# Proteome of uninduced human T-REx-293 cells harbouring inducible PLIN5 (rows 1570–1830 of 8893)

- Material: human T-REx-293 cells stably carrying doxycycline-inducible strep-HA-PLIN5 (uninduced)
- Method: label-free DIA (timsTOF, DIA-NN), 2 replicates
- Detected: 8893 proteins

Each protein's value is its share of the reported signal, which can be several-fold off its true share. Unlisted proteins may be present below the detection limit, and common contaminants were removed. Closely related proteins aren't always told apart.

| Symbol | Protein | Share (%) |
| --- | --- | --- |
| RRM2 | Ribonucleoside-diphosphate reductase subunit M2 | 0.013 |
| DPP3 | Dipeptidyl peptidase 3 | 0.013 |
| PTCD3 | Small ribosomal subunit protein mS39 | 0.013 |
| MESD | LRP chaperone MESD | 0.013 |
| SLC29A1 | Equilibrative nucleoside transporter 1 | 0.013 |
| GCLM | Glutamate--cysteine ligase regulatory subunit | 0.013 |
| GABARAPL2 | Gamma-aminobutyric acid receptor-associated protein-like 2 | 0.013 |
| FAF1 | FAS-associated factor 1 | 0.013 |
| PDCD10 | Programmed cell death protein 10 | 0.013 |
| TNRC18 | Trinucleotide repeat-containing gene 18 protein | 0.013 |
| UFL1 | E3 UFM1-protein ligase 1 | 0.013 |
| CCAR1 | Cell division cycle and apoptosis regulator protein 1 | 0.013 |
| DTL | Denticleless protein homolog | 0.013 |
| FTL | Ferritin light chain | 0.013 |
| WDR82 | WD repeat-containing protein 82 | 0.013 |
| BANP | Protein BANP | 0.013 |
| TRIM25 | E3 ubiquitin/ISG15 ligase TRIM25 | 0.013 |
| CLTA | Clathrin light chain A | 0.013 |
| ERLIN2 | Erlin-2 | 0.013 |
| UBE2V2 | Ubiquitin-conjugating enzyme E2 variant 2 | 0.013 |
| PUS1 | Pseudouridylate synthase 1 homolog | 0.013 |
| ILVBL | 2-hydroxyacyl-CoA lyase 2 | 0.013 |
| MRPL40 | Large ribosomal subunit protein mL40 | 0.013 |
| DTYMK | Thymidylate kinase | 0.013 |
| MPC2 | Mitochondrial pyruvate carrier 2 | 0.013 |
| SAMM50 | Sorting and assembly machinery component 50 homolog | 0.013 |
| HYPK | Huntingtin-interacting protein K | 0.013 |
| NENF | Neudesin | 0.013 |
| MRPL44 | Large ribosomal subunit protein mL44 | 0.013 |
| MFAP1 | Microfibrillar-associated protein 1 | 0.013 |
| NT5DC1 | 5'-nucleotidase domain-containing protein 1 | 0.013 |
| MRPS9 | Small ribosomal subunit protein uS9m | 0.013 |
| KRI1 | Protein KRI1 homolog | 0.013 |
| LASP1 | LIM and SH3 domain protein 1 | 0.013 |
| NSD2 | Histone-lysine N-methyltransferase NSD2 | 0.013 |
| DNM2 | Dynamin-2 | 0.013 |
| NVL | Nuclear valosin-containing protein-like | 0.013 |
| TMOD3 | Tropomodulin-3 | 0.013 |
| BAG6 | Large proline-rich protein BAG6 | 0.013 |
| AHCYL1/AHCYL2 | S-adenosylhomocysteine hydrolase-like protein 1 | 0.013 |
| EIF2A | Eukaryotic translation initiation factor 2A | 0.013 |
| FAR2 | Fatty acyl-CoA reductase 2 | 0.013 |
| IDH2 | Isocitrate dehydrogenase [NADP], mitochondrial | 0.013 |
| EMC1 | ER membrane protein complex subunit 1 | 0.013 |
| SEC11A | Signal peptidase complex catalytic subunit SEC11A | 0.013 |
| ALDH5A1 | Succinate-semialdehyde dehydrogenase, mitochondrial | 0.013 |
| NUP50 | Nuclear pore complex protein Nup50 | 0.013 |
| MTA1 | Metastasis-associated protein MTA1 | 0.013 |
| PGM1 | Phosphoglucomutase-1 | 0.013 |
| DDX52 | Probable ATP-dependent RNA helicase DDX52 | 0.013 |
| COX6B1 | Cytochrome c oxidase subunit 6B1 | 0.013 |
| SDCBP | Syntenin-1 | 0.013 |
| PURA | Transcriptional activator protein Pur-alpha | 0.013 |
| GNA14/GNA11/GNAQ | Guanine nucleotide-binding protein subunit alpha-14 | 0.013 |
| GRSF1 | G-rich sequence factor 1 | 0.013 |
| MRPS28 | Small ribosomal subunit protein bS1m | 0.013 |
| CBFB | Core-binding factor subunit beta | 0.013 |
| CLIC4 | Chloride intracellular channel protein 4 | 0.013 |
| PIK3C2A | Phosphatidylinositol 4-phosphate 3-kinase C2 domain-containing subunit alpha | 0.013 |
| MRPS18A | Large ribosomal subunit protein mL66 | 0.013 |
| BROX | BRO1 domain-containing protein BROX | 0.013 |
| CUL3 | Cullin-3 | 0.013 |
| MRPS2 | Small ribosomal subunit protein uS2m | 0.013 |
| APEH | Acylamino-acid-releasing enzyme | 0.013 |
| NPM3 | Nucleoplasmin-3 | 0.013 |
| PET100 | Protein PET100 homolog, mitochondrial | 0.013 |
| HUWE1 | E3 ubiquitin-protein ligase HUWE1 | 0.013 |
| KDM1A | Lysine-specific histone demethylase 1A | 0.013 |
| AAGAB | Alpha- and gamma-adaptin-binding protein p34 | 0.013 |
| NUDT9 | ADP-ribose pyrophosphatase, mitochondrial | 0.013 |
| CSNK2A2 | Casein kinase II subunit alpha' | 0.013 |
| PWP1 | Periodic tryptophan protein 1 homolog | 0.013 |
| ADH5 | Alcohol dehydrogenase class-3 | 0.013 |
| MAP2K1 | Dual specificity mitogen-activated protein kinase kinase 1 | 0.013 |
| ENO2 | Gamma-enolase | 0.013 |
| EIF2B3 | Translation initiation factor eIF2B subunit gamma | 0.013 |
| UBE2D3/UBE2D2 | Ubiquitin-conjugating enzyme E2 D3 | 0.013 |
| CIAO1 | Probable cytosolic iron-sulfur protein assembly protein CIAO1 | 0.013 |
| IRF2BP2 | Interferon regulatory factor 2-binding protein 2 | 0.013 |
| KIFBP | KIF-binding protein | 0.013 |
| NUP210 | Nuclear pore membrane glycoprotein 210 | 0.013 |
| TXNRD2 | Thioredoxin reductase 2, mitochondrial | 0.013 |
| SMN1 | Survival motor neuron protein | 0.013 |
| MACROH2A2 | Core histone macro-H2A.2 | 0.013 |
| SLC7A1 | High affinity cationic amino acid transporter 1 | 0.013 |
| SMARCA2/SMARCA4 | SWI/SNF-related matrix-associated actin-dependent regulator of chromatin subfamily A member 2 | 0.013 |
| HTATSF1 | 17S U2 SnRNP complex component HTATSF1 | 0.013 |
| MRPL2 | Large ribosomal subunit protein uL2m | 0.013 |
| PUM1 | Pumilio homolog 1 | 0.013 |
| CUL4B | Cullin-4B | 0.013 |
| IMPDH1 | Inosine-5'-monophosphate dehydrogenase 1 | 0.012 |
| ALDH1A2 | Retinal dehydrogenase 2 | 0.012 |
| GPX1 | Glutathione peroxidase 1 | 0.012 |
| SEC23A | Protein transport protein Sec23A | 0.012 |
| DHCR7 | 7-dehydrocholesterol reductase | 0.012 |
| MT-CO1 | Cytochrome c oxidase subunit 1 | 0.012 |
| PRDM10 | PR domain zinc finger protein 10 | 0.012 |
| NOL7 | U3 small nucleolar RNA-associated protein NOL7 | 0.012 |
| GTPBP1 | GTP-binding protein 1 | 0.012 |
| BANF1 | Barrier-to-autointegration factor | 0.012 |
| LYPLA1 | Acyl-protein thioesterase 1 | 0.012 |
| FMC1 | Protein FMC1 homolog | 0.012 |
| QTRT1 | Queuine tRNA-ribosyltransferase catalytic subunit 1 | 0.012 |
| TAF15 | TATA-binding protein-associated factor 2N | 0.012 |
| UQCRQ | Cytochrome b-c1 complex subunit 8 | 0.012 |
| CENPF | Centromere protein F | 0.012 |
| CSK | Tyrosine-protein kinase CSK | 0.012 |
| PBK | Lymphokine-activated killer T-cell-originated protein kinase | 0.012 |
| NAF1 | H/ACA ribonucleoprotein complex non-core subunit NAF1 | 0.012 |
| COQ8A | Atypical kinase COQ8A, mitochondrial | 0.012 |
| MTHFD2 | Bifunctional methylenetetrahydrofolate dehydrogenase/cyclohydrolase, mitochondrial | 0.012 |
| HEBP2 | Heme-binding protein 2 | 0.012 |
| CSRP2 | Cysteine and glycine-rich protein 2 | 0.012 |
| MRPL53 | Large ribosomal subunit protein mL53 | 0.012 |
| CLINT1 | Clathrin interactor 1 | 0.012 |
| IKBIP | Inhibitor of nuclear factor kappa-B kinase-interacting protein | 0.012 |
| GLS | Glutaminase kidney isoform, mitochondrial | 0.012 |
| MRPS35 | Small ribosomal subunit protein mS35 | 0.012 |
| COA3 | Cytochrome c oxidase assembly factor 3 homolog, mitochondrial | 0.012 |
| PLS1 | Plastin-1 | 0.012 |
| CAMLG | Guided entry of tail-anchored proteins factor CAMLG | 0.012 |
| GNG12 | Guanine nucleotide-binding protein G(I)/G(S)/G(O) subunit gamma-12 | 0.012 |
| GALNT2 | Polypeptide N-acetylgalactosaminyltransferase 2 | 0.012 |
| PDHX | Pyruvate dehydrogenase protein X component, mitochondrial | 0.012 |
| CYC1 | Cytochrome c1, heme protein, mitochondrial | 0.012 |
| TXNDC17 | Thioredoxin domain-containing protein 17 | 0.012 |
| NRDC | Nardilysin | 0.012 |
| GNL2 | Nucleolar GTP-binding protein 2 | 0.012 |
| UQCC2 | Ubiquinol-cytochrome c reductase complex assembly factor 2 | 0.012 |
| DNTTIP2 | Deoxynucleotidyltransferase terminal-interacting protein 2 | 0.012 |
| DTD1 | D-aminoacyl-tRNA deacylase 1 | 0.012 |
| TES | Testin | 0.012 |
| GFPT1 | Glutamine--fructose-6-phosphate aminotransferase [isomerizing] 1 | 0.012 |
| DDI2 | Protein DDI1 homolog 2 | 0.012 |
| RAC2/RAC3/RAC1 | Ras-related C3 botulinum toxin substrate 2 | 0.012 |
| UBE2S | Ubiquitin-conjugating enzyme E2 S | 0.012 |
| MCMBP | Mini-chromosome maintenance complex-binding protein | 0.012 |
| BZW1 | eIF5-mimic protein 2 | 0.012 |
| SMARCC1 | SWI/SNF complex subunit SMARCC1 | 0.012 |
| MREG | Melanoregulin | 0.012 |
| NOSIP | Nitric oxide synthase-interacting protein | 0.012 |
| LRWD1 | Leucine-rich repeat and WD repeat-containing protein 1 | 0.012 |
| BLVRB | Flavin reductase (NADPH) | 0.012 |
| ACADVL | Very long-chain specific acyl-CoA dehydrogenase, mitochondrial | 0.012 |
| HIBADH | 3-hydroxyisobutyrate dehydrogenase, mitochondrial | 0.012 |
| MYO1B | Unconventional myosin-Ib | 0.012 |
| PUM3 | Pumilio homolog 3 | 0.012 |
| PPP2CA | Serine/threonine-protein phosphatase 2A catalytic subunit alpha isoform | 0.012 |
| PSMG3 | Proteasome assembly chaperone 3 | 0.012 |
| GINS3 | DNA replication complex GINS protein PSF3 | 0.012 |
| TPD52 | Tumor protein D52 | 0.012 |
| ERP44 | Endoplasmic reticulum resident protein 44 | 0.012 |
| NUCB1 | Nucleobindin-1 | 0.012 |
| CDKN2A | Cyclin-dependent kinase inhibitor 2A | 0.012 |
| TMEM70 | Transmembrane protein 70, mitochondrial | 0.012 |
| POFUT1 | GDP-fucose protein O-fucosyltransferase 1 | 0.012 |
| MTX1 | Metaxin-1 | 0.012 |
| ADISSP | Adipose-secreted signaling protein | 0.012 |
| MAPK1 | Mitogen-activated protein kinase 1 | 0.012 |
| TPM2 | Tropomyosin beta chain | 0.012 |
| COPZ1 | Coatomer subunit zeta-1 | 0.012 |
| AHNAK | Neuroblast differentiation-associated protein AHNAK | 0.012 |
| HSP90AA2P | Heat shock protein HSP 90-alpha A2 | 0.012 |
| BRD2 | Bromodomain-containing protein 2 | 0.012 |
| EXOSC10 | Exosome complex component 10 | 0.012 |
| NCBP3 | Nuclear cap-binding protein subunit 3 | 0.012 |
| WDR75 | WD repeat-containing protein 75 | 0.012 |
| UAP1 | UDP-N-acetylhexosamine pyrophosphorylase | 0.012 |
| COPG2 | Coatomer subunit gamma-2 | 0.012 |
| MRPL22 | Large ribosomal subunit protein uL22m | 0.012 |
| TMED5 | Transmembrane emp24 domain-containing protein 5 | 0.012 |
| YME1L1 | ATP-dependent zinc metalloprotease YME1L1 | 0.012 |
| LTV1 | Protein LTV1 homolog | 0.012 |
| FTO | Alpha-ketoglutarate-dependent dioxygenase FTO | 0.012 |
| CTNNA1 | Catenin alpha-1 | 0.012 |
| SUGP1 | SURP and G-patch domain-containing protein 1 | 0.012 |
| PTRHD1 | Putative peptidyl-tRNA hydrolase PTRHD1 | 0.012 |
| TOMM22 | Mitochondrial import receptor subunit TOM22 homolog | 0.012 |
| NDUFA6 | NADH dehydrogenase [ubiquinone] 1 alpha subcomplex subunit 6 | 0.012 |
| MAP1LC3B2/MAP1LC3B | Microtubule-associated protein 1 light chain 3 beta 2 | 0.012 |
| TMCO1 | Calcium load-activated calcium channel | 0.012 |
| ARPP19 | cAMP-regulated phosphoprotein 19 | 0.012 |
| THOC3 | THO complex subunit 3 | 0.012 |
| SART1 | U4/U6.U5 tri-snRNP-associated protein 1 | 0.012 |
| FAM50A | Protein FAM50A | 0.012 |
| TRMT10C | tRNA methyltransferase 10 homolog C | 0.012 |
| TMED7 | Transmembrane emp24 domain-containing protein 7 | 0.012 |
| PDE12 | 2',5'-phosphodiesterase 12 | 0.012 |
| RBM10 | RNA-binding protein 10 | 0.012 |
| MRPL9 | Large ribosomal subunit protein bL9m | 0.012 |
| SRRM1 | Serine/arginine repetitive matrix protein 1 | 0.012 |
| DPYSL3 | Dihydropyrimidinase-related protein 3 | 0.012 |
| MMAB | Corrinoid adenosyltransferase MMAB | 0.012 |
| ECI2 | Enoyl-CoA delta isomerase 2 | 0.012 |
| GINS1 | DNA replication complex GINS protein PSF1 | 0.012 |
| SEH1L | Nucleoporin SEH1 | 0.012 |
| MRPL48 | Large ribosomal subunit protein mL48 | 0.012 |
| OXSR1 | Serine/threonine-protein kinase OSR1 | 0.012 |
| EML4 | Echinoderm microtubule-associated protein-like 4 | 0.012 |
| RIF1 | Telomere-associated protein RIF1 | 0.012 |
| NDUFB4 | NADH dehydrogenase [ubiquinone] 1 beta subcomplex subunit 4 | 0.012 |
| CPT1A | Carnitine O-palmitoyltransferase 1, liver isoform | 0.012 |
| EIF2B4 | Translation initiation factor eIF2B subunit delta | 0.012 |
| CXADR | Coxsackievirus and adenovirus receptor | 0.012 |
| PLOD1 | Procollagen-lysine,2-oxoglutarate 5-dioxygenase 1 | 0.012 |
| MED16 | Mediator of RNA polymerase II transcription subunit 16 | 0.012 |
| UCK2 | Uridine-cytidine kinase 2 | 0.012 |
| MPI | Mannose-6-phosphate isomerase | 0.012 |
| EDC3 | Enhancer of mRNA-decapping protein 3 | 0.012 |
| LRRC40 | Leucine-rich repeat-containing protein 40 | 0.012 |
| ARL6IP5 | PRA1 family protein 3 | 0.012 |
| HDDC2 | 5'-deoxynucleotidase HDDC2 | 0.012 |
| MRPS31 | Small ribosomal subunit protein mS31 | 0.011 |
| TMTC3 | Protein O-mannosyl-transferase TMTC3 | 0.011 |
| PRCC | Proline-rich protein PRCC | 0.011 |
| CDIPT | CDP-diacylglycerol--inositol 3-phosphatidyltransferase | 0.011 |
| HDAC1 | Histone deacetylase 1 | 0.011 |
| AAMP | Angio-associated migratory cell protein | 0.011 |
| BAX | Apoptosis regulator BAX | 0.011 |
| ARF6 | ADP-ribosylation factor 6 | 0.011 |
| NBN | Nibrin | 0.011 |
| CA2 | Carbonic anhydrase 2 | 0.011 |
| SEC31A | Protein transport protein Sec31A | 0.011 |
| AGPS | Alkyldihydroxyacetonephosphate synthase, peroxisomal | 0.011 |
| RBM34 | RNA-binding protein 34 | 0.011 |
| RNMT | mRNA cap guanine-N(7) methyltransferase | 0.011 |
| PSMF1 | Proteasome inhibitor PI31 subunit | 0.011 |
| EPB41L3 | Band 4.1-like protein 3 | 0.011 |
| PAIP1 | Polyadenylate-binding protein-interacting protein 1 | 0.011 |
| KIF23 | Kinesin-like protein KIF23 | 0.011 |
| CBX1 | Chromobox protein homolog 1 | 0.011 |
| OXR1 | Oxidation resistance protein 1 | 0.011 |
| PKN2 | Serine/threonine-protein kinase N2 | 0.011 |
| CHID1 | Chitinase domain-containing protein 1 | 0.011 |
| EMC3 | ER membrane protein complex subunit 3 | 0.011 |
| GATAD2B | Transcriptional repressor p66-beta | 0.011 |
| TOMM70 | Mitochondrial import receptor subunit TOM70 | 0.011 |
| LMO7 | LIM domain only protein 7 | 0.011 |
| RGPD3/RGPD8/RANBP2/… | RanBP2-like and GRIP domain-containing protein 3 | 0.011 |
| SNX5 | Sorting nexin-5 | 0.011 |
| EGLN1 | Egl nine homolog 1 | 0.011 |
| SH3GLB1 | Endophilin-B1 | 0.011 |
| CMBL | Carboxymethylenebutenolidase homolog | 0.011 |
| PPP2R5D | Serine/threonine-protein phosphatase 2A 56 kDa regulatory subunit delta isoform | 0.011 |
| EXOSC9 | Exosome complex component RRP45 | 0.011 |
| SUCLG2 | Succinate--CoA ligase [GDP-forming] subunit beta, mitochondrial | 0.011 |
| SPC24 | Kinetochore protein Spc24 | 0.011 |
| UBQLN4 | Ubiquilin-4 | 0.011 |
| SUCLG1 | Succinate--CoA ligase [ADP/GDP-forming] subunit alpha, mitochondrial | 0.011 |
| PGM3 | Phosphoacetylglucosamine mutase | 0.011 |
| SEC16A | Protein transport protein Sec16A | 0.011 |
| MRPL58 | Large ribosomal subunit protein mL62 | 0.011 |
| TEX10 | Testis-expressed protein 10 | 0.011 |
| CTNND1 | Catenin delta-1 | 0.011 |
| OCLN | Occludin | 0.011 |
| EMC4 | ER membrane protein complex subunit 4 | 0.011 |
| TM9SF3 | Transmembrane 9 superfamily member 3 | 0.011 |
| EPS15L1 | Epidermal growth factor receptor substrate 15-like 1 | 0.011 |
| HMOX2 | Heme oxygenase 2 | 0.011 |
| UNG | Uracil-DNA glycosylase | 0.011 |
| PRPF3 | U4/U6 small nuclear ribonucleoprotein Prp3 | 0.011 |